**CCDC12 (Coiled-coil domain containing 12), Sus scrofa [A0A5G2QDZ0]**

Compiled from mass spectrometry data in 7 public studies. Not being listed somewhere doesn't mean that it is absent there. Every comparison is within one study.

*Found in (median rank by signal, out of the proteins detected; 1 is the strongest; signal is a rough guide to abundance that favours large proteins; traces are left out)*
* endometrium — rank 1900 of 5100 (1 study)
* liver — rank 3100 of 5600 (1 study)
* lung — rank 2900 of 4600 (1 study)
* pancreatic ductal organoids — rank 3900 of 8300 (1 study)
* anterior pituitary cells — rank 3800 of 6400 (1 study)
* lung — rank 3900 of 6100 (1 study)

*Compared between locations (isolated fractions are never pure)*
* gastrointestinal mucus of adult pig | jejunum vs proximal colon | 1.5× higher (n=3)